== Dld (Dihydrolipoyl dehydrogenase) in Drosophila melanogaster ==

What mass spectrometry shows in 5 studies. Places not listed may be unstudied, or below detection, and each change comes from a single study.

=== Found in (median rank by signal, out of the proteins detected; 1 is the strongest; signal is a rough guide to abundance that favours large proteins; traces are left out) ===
- midgut; #190 of 2400 (1 study)
- testis; #310 of 5700 (1 study)
- embryo; #170 of 1600 (1 study)
- larva; #390 of 5000 (1 study)
- prepupa; #630 of 6900 (1 study)
- S2 cells (Drosophila melanogaster with Cricket paralysis virus); #350 of 1400 (1 study)
- S2 cells; #370 of 1400 (1 study)